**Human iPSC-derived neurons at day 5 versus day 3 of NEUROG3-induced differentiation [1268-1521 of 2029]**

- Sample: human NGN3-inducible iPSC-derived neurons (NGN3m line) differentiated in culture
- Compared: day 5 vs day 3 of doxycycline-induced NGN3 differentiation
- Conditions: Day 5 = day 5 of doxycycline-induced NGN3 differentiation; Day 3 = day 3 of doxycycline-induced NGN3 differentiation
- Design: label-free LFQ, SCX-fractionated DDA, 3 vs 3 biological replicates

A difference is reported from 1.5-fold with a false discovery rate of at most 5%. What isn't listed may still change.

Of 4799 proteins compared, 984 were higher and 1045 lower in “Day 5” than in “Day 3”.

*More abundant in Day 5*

| gene | factor | same direction in |
| --- | --- | --- |
| TUFM | 1.9-fold | 3/3 |
| ZNF512 | 1.9-fold | 3/3 |
| MAP1LC3B/MAP1LC3B2 | 1.9-fold | 3/3 |
| IMPDH1 | 1.9-fold | 3/3 |
| HNRNPA0 | 1.9-fold | 3/3 |
| ADD1 | 1.9-fold | 3/3 |
| CLIP2 | 1.9-fold | 3/3 |
| ZNF318 | 1.9-fold | 3/3 |
| STOML2 | 1.9-fold | 3/3 |
| LPIN1 | 1.9-fold | 3/3 |
| CELSR2 | 1.9-fold | 3/3 |
| DLST | 1.9-fold | 3/3 |
| EMC2 | 1.9-fold | 3/3 |
| ADGRL2 | 1.9-fold | 3/3 |
| RICTOR | 1.9-fold | 3/3 |
| DYNLRB1 | 1.9-fold | 3/3 |
| SURF1 | 1.9-fold | 3/3 |
| MBD1 | 1.9-fold | 3/3 |
| H2AC21 | 1.9-fold | 3/3 |
| NPC1 | 1.9-fold | 3/3 |
| MAVS | 1.9-fold | 3/3 |
| SSBP3/SSBP2 | 1.9-fold | 3/3 |
| DARS2 | 1.9-fold | 3/3 |
| PTCD1 | 1.9-fold | 3/3 |
| ARL15 | 1.9-fold | 3/3 |
| ARMCX2 | 1.9-fold | 3/3 |
| LONP1 | 1.8-fold | 3/3 |
| PRKCD | 1.8-fold | 3/3 |
| ACAT1 | 1.8-fold | 3/3 |
| DOCK6 | 1.8-fold | 3/3 |
| RALA | 1.8-fold | 3/3 |
| NHP2 | 1.8-fold | 3/3 |
| MPDU1 | 1.8-fold | 3/3 |
| ALDH4A1 | 1.8-fold | 3/3 |
| ATP6AP1 | 1.8-fold | 3/3 |
| PHB1 | 1.8-fold | 3/3 |
| STXBP1 | 1.8-fold | 3/3 |
| ARHGEF11 | 1.8-fold | 3/3 |
| IDH3G | 1.8-fold | 3/3 |
| MCCC1 | 1.8-fold | 3/3 |
| FASTKD2 | 1.8-fold | 3/3 |
| RCC1L | 1.8-fold | 3/3 |
| TRIM27 | 1.8-fold | 3/3 |
| PTPN1 | 1.8-fold | 3/3 |
| GYS1 | 1.8-fold | 3/3 |
| UBN2 | 1.8-fold | 3/3 |
| HK1 | 1.8-fold | 3/3 |
| RABL6 | 1.8-fold | 3/3 |
| H3-7 | 1.8-fold | 3/3 |
| SYNE2 | 1.8-fold | 3/3 |
| RINT1 | 1.8-fold | 3/3 |
| MTA1 | 1.8-fold | 3/3 |
| FADS2 | 1.8-fold | 3/3 |
| FLOT1 | 1.8-fold | 3/3 |
| LDB3 | 1.8-fold | 3/3 |
| BRD3 | 1.8-fold | 3/3 |
| KPNA5 | 1.8-fold | 3/3 |
| PCCB | 1.8-fold | 3/3 |
| ZBTB39 | 1.8-fold | 3/3 |
| MMUT | 1.8-fold | 3/3 |
| RAB14 | 1.8-fold | 3/3 |
| ATP5PF | 1.8-fold | 3/3 |
| RRS1 | 1.8-fold | 3/3 |
| AATF | 1.8-fold | 3/3 |
| ACTR1A | 1.8-fold | 3/3 |
| NDUFS5 | 1.8-fold | 3/3 |
| CORO1C | 1.8-fold | 3/3 |
| CAMLG | 1.8-fold | 3/3 |
| DHTKD1 | 1.8-fold | 3/3 |
| RAB18 | 1.8-fold | 3/3 |
| FKBP9 | 1.8-fold | 3/3 |
| NDUFA12 | 1.8-fold | 3/3 |
| NDUFA13 | 1.8-fold | 3/3 |
| MSL3/MSL3B | 1.8-fold | 2/2 |
| SLC27A4 | 1.8-fold | 3/3 |
| HECW2 | 1.8-fold | 3/3 |
| MACROH2A1 | 1.8-fold | 3/3 |
| CRYBG3 | 1.8-fold | 3/3 |
| EHMT2 | 1.8-fold | 3/3 |
| KIF1B | 1.8-fold | 3/3 |
| ZNF148 | 1.8-fold | 3/3 |
| SLC25A24 | 1.8-fold | 3/3 |
| RTN3 | 1.8-fold | 3/3 |
| STRN4 | 1.8-fold | 3/3 |
| TMEM115 | 1.8-fold | 3/3 |
| SPTBN1 | 1.8-fold | 3/3 |
| HMOX2 | 1.8-fold | 3/3 |
| PIK3C2B | 1.8-fold | 3/3 |
| HERC1 | 1.8-fold | 3/3 |
| GNAI2 | 1.8-fold | 3/3 |
| STX7 | 1.8-fold | 3/3 |
| ACAD9 | 1.7-fold | 3/3 |
| PAFAH1B1 | 1.7-fold | 3/3 |
| MATR3 | 1.7-fold | 3/3 |
| HNRNPDL | 1.7-fold | 3/3 |
| PDHB | 1.7-fold | 3/3 |
| NDUFS1 | 1.7-fold | 3/3 |
| CMAS | 1.7-fold | 3/3 |
| SELENOM | 1.7-fold | 3/3 |
| NDUFA5 | 1.7-fold | 3/3 |
| RFT1 | 1.7-fold | 3/3 |
| MRPL23 | 1.7-fold | 3/3 |
| TOP2B | 1.7-fold | 3/3 |
| ETHE1 | 1.7-fold | 3/3 |
| MRPL21 | 1.7-fold | 3/3 |
| PPP1R21 | 1.7-fold | 3/3 |
| ZC2HC1A | 1.7-fold | 3/3 |
| SCAMP3 | 1.7-fold | 3/3 |
| TOMM40 | 1.7-fold | 3/3 |
| MRPL20 | 1.7-fold | 3/3 |
| BTBD17 | 1.7-fold | 3/3 |
| SAMM50 | 1.7-fold | 3/3 |
| THOC6 | 1.7-fold | 3/3 |
| IARS2 | 1.7-fold | 3/3 |
| BAZ1B | 1.7-fold | 3/3 |
| ANKLE2 | 1.7-fold | 3/3 |
| SPTAN1 | 1.7-fold | 3/3 |
| HNRNPH3 | 1.7-fold | 3/3 |
| TUSC3 | 1.7-fold | 3/3 |
| HNRNPR | 1.7-fold | 3/3 |
| MMAA | 1.7-fold | 3/3 |
| NCOA5 | 1.7-fold | 3/3 |
| WDR7 | 1.7-fold | 3/3 |
| SLC4A7 | 1.7-fold | 3/3 |
| CHCHD1 | 1.7-fold | 2/2 |
| CPD | 1.7-fold | 3/3 |
| DUSP11 | 1.7-fold | 3/3 |

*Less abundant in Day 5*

| symbol | factor | same direction in |
| --- | --- | --- |
| RPL19 | 1.8-fold | 3/3 |
| MKLN1 | 1.8-fold | 3/3 |
| FUBP1 | 1.8-fold | 3/3 |
| PNP | 1.8-fold | 3/3 |
| GPI | 1.8-fold | 3/3 |
| ZFAND1 | 1.8-fold | 2/2 |
| CCDC6 | 1.8-fold | 3/3 |
| MCM3 | 1.8-fold | 3/3 |
| AURKB | 1.8-fold | 3/3 |
| USE1 | 1.8-fold | 3/3 |
| USP16 | 1.8-fold | 2/2 |
| SSRP1 | 1.8-fold | 3/3 |
| HSPH1 | 1.8-fold | 3/3 |
| RNPEP | 1.8-fold | 3/3 |
| GBE1 | 1.8-fold | 3/3 |
| EIF3L | 1.8-fold | 3/3 |
| GMPR2 | 1.8-fold | 3/3 |
| PPID | 1.8-fold | 3/3 |
| RPS23 | 1.8-fold | 3/3 |
| SHMT1 | 1.8-fold | 3/3 |
| CERT1 | 1.8-fold | 3/3 |
| TES | 1.8-fold | 3/3 |
| KRT19 | 1.8-fold | 3/3 |
| USP48 | 1.8-fold | 3/3 |
| XPO1 | 1.8-fold | 3/3 |
| DCAF1 | 1.8-fold | 3/3 |
| PARK7 | 1.8-fold | 3/3 |
| UBE2N | 1.8-fold | 3/3 |
| RPA3 | 1.8-fold | 3/3 |
| PINX1 | 1.8-fold | 3/3 |
| SEC14L1 | 1.8-fold | 3/3 |
| TRMT6 | 1.8-fold | 3/3 |
| KHSRP | 1.8-fold | 3/3 |
| RPS6KA1 | 1.8-fold | 3/3 |
| RPUSD2 | 1.8-fold | 3/3 |
| UBE2M | 1.8-fold | 3/3 |
| GLRX3 | 1.8-fold | 3/3 |
| LUC7L2 | 1.8-fold | 3/3 |
| TMEM263 | 1.8-fold | 2/2 |
| SNRNP27 | 1.8-fold | 3/3 |
| THOP1 | 1.8-fold | 3/3 |
| HAUS4 | 1.8-fold | 3/3 |
| XPO5 | 1.8-fold | 3/3 |
| RAN | 1.8-fold | 3/3 |
| METTL1 | 1.8-fold | 2/2 |
| EIF5B | 1.8-fold | 3/3 |
| SNX1 | 1.8-fold | 3/3 |
| EIF3C/EIF3CL | 1.8-fold | 3/3 |
| RPL13 | 1.8-fold | 3/3 |
| POLR3F | 1.8-fold | 3/3 |
| ORC2 | 1.8-fold | 3/3 |
| NEMF | 1.8-fold | 2/2 |
| DSCC1 | 1.8-fold | 3/3 |
| RIF1 | 1.8-fold | 3/3 |
| SUPT16H | 1.8-fold | 3/3 |
| OARD1 | 1.8-fold | 3/3 |
| VASP | 1.8-fold | 3/3 |
| GOT1 | 1.8-fold | 3/3 |
| RAVER1 | 1.8-fold | 3/3 |
| SCAF8 | 1.8-fold | 3/3 |
| PFKP | 1.8-fold | 3/3 |
| EIF3B | 1.8-fold | 3/3 |
| PAICS | 1.8-fold | 3/3 |
| HPF1 | 1.8-fold | 3/3 |
| PYGL | 1.8-fold | 3/3 |
| NUDCD2 | 1.8-fold | 3/3 |
| NIF3L1 | 1.8-fold | 3/3 |
| PSMD6 | 1.8-fold | 3/3 |
| CHORDC1 | 1.8-fold | 3/3 |
| HSPA8 | 1.8-fold | 3/3 |
| RIOK2 | 1.8-fold | 3/3 |
| GNPNAT1 | 1.8-fold | 3/3 |
| UGDH | 1.8-fold | 3/3 |
| THUMPD1 | 1.8-fold | 3/3 |
| MAP2K1 | 1.8-fold | 3/3 |
| PHF23 | 1.8-fold | 3/3 |
| COA4 | 1.8-fold | 3/3 |
| NUFIP2 | 1.8-fold | 3/3 |
| ZEB2 | 1.8-fold | 3/3 |
| GEMIN5 | 1.8-fold | 3/3 |
| CAND1 | 1.8-fold | 3/3 |
| SEC24D | 1.8-fold | 3/3 |
| ZNF217 | 1.8-fold | 3/3 |
| PITPNB | 1.7-fold | 3/3 |
| RPS6KA3 | 1.7-fold | 2/2 |
| DCTD | 1.7-fold | 3/3 |
| ASCC1 | 1.7-fold | 2/2 |
| HMGA1 | 1.7-fold | 3/3 |
| AGFG1 | 1.7-fold | 3/3 |
| RBM33 | 1.7-fold | 3/3 |
| FAM120A | 1.7-fold | 3/3 |
| RPS18 | 1.7-fold | 3/3 |
| PALLD | 1.7-fold | 3/3 |
| FKBP3 | 1.7-fold | 3/3 |
| SAP30BP | 1.7-fold | 3/3 |
| UCHL3 | 1.7-fold | 3/3 |
| ACTL8 | 1.7-fold | 3/3 |
| EIF3J | 1.7-fold | 3/3 |
| P4HA2 | 1.7-fold | 3/3 |
| CSRP2 | 1.7-fold | 3/3 |
| CARM1 | 1.7-fold | 3/3 |
| METTL16 | 1.7-fold | 3/3 |
| DNAJC7 | 1.7-fold | 3/3 |
| BLMH | 1.7-fold | 3/3 |
| FLNA | 1.7-fold | 3/3 |
| UBAP2L | 1.7-fold | 3/3 |
| PGK1 | 1.7-fold | 3/3 |
| ZNF185 | 1.7-fold | 3/3 |
| C15orf38-AP3S2 | 1.7-fold | 3/3 |
| RRBP1 | 1.7-fold | 3/3 |
| STK3 | 1.7-fold | 3/3 |
| GSR | 1.7-fold | 3/3 |
| UBE2K | 1.7-fold | 3/3 |
| GNPDA1 | 1.7-fold | 3/3 |
| POLR3C | 1.7-fold | 2/2 |
| RBM12 | 1.7-fold | 3/3 |
| CUL1 | 1.7-fold | 3/3 |
| RSRC2 | 1.7-fold | 3/3 |
| RBX1 | 1.7-fold | 3/3 |
| CUSTOS | 1.7-fold | 3/3 |
| GMPS | 1.7-fold | 3/3 |
| DBI | 1.7-fold | 3/3 |
| STAT1 | 1.7-fold | 3/3 |
| EEF2 | 1.7-fold | 3/3 |
| DNAJB1 | 1.7-fold | 3/3 |
| EIF3I | 1.7-fold | 3/3 |
| HSPA1B/HSPA1A | 1.7-fold | 3/3 |